# Homo sapiens TLR7 Toll-like receptor 7

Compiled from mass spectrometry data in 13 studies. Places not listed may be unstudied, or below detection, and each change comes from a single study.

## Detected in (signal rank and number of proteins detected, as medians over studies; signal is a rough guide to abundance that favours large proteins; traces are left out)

- iPSC-derived microglia | rank 1300 of 6700 (2 studies, 1300 to 1400)
- iPSC-derived macrophages | rank 2700 of 9100 (1 study)
- peripheral blood leukemia cells | rank 2700 of 5500 (1 study)
- UT-7 cells | rank 3200 of 5900 (1 study)
- SD-1 cells | rank 3200 of 5700 (1 study)
- microglia | rank 3800 of 7200 (1 study)
- synovial membrane | rank 3900 of 7000 (1 study)
- ME-1 cells | rank 3600 of 5800 (1 study)
- RS4;11 cells | rank 3600 of 5800 (1 study)
- monocyte-derived macrophages | rank 3900 of 5700 (1 study)
- pericytes (Homo sapiens with Severe acute respiratory syndrome coronavirus 2) | rank 4200 of 6500 (1 study)
- pericytes (Homo sapiens with Human immunodeficiency virus 1 with Severe acute respiratory syndrome coronavirus 2) | rank 4400 of 6500 (1 study)
- pericytes | rank 4500 of 6500 (1 study)

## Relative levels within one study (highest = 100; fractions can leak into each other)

- HCC1187 cells 100, BT-549 cells 13, HCC1937 cells 12, MCF7 cells 10, down to LCC2 cells 7
- Kasumi-10 cells 100, ALL-PO cells 71, COG-LL-356h cells 62, CCRF-SB cells 54, down to HPB-ALL cells 7

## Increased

- primary B cells isolated from human peripheral blood and cultured; EBV infection (2 days) vs uninfected: 1.4x (n=3)
- primary B cells isolated from human peripheral blood and cultured; EBV infection (4 days) vs uninfected: 2.9x (n=3)
- primary B cells isolated from human peripheral blood and cultured; EBV infection (7 days) vs uninfected: 2.8x (n=3)
- primary B cells isolated from human peripheral blood and cultured; EBV infection (14 days) vs uninfected: 2.8x (n=3)
- primary B cells isolated from human peripheral blood and cultured; EBV infection (28 days) vs uninfected: 3.1x (n=3)

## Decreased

- in vitro polarized macrophages derived from blood monocytes of healthy donors; M1 polarization (LPS + IFN-gamma) vs M2 polarization (IL-4 + IL-13): quantified only in M2 macrophages (n=3)

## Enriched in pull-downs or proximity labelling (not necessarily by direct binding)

- streptavidin pull-downs of cell-surface proximity-labelled human MEL562 melanoma cells; TLR7 probe vs IgG control: 29x (n=3)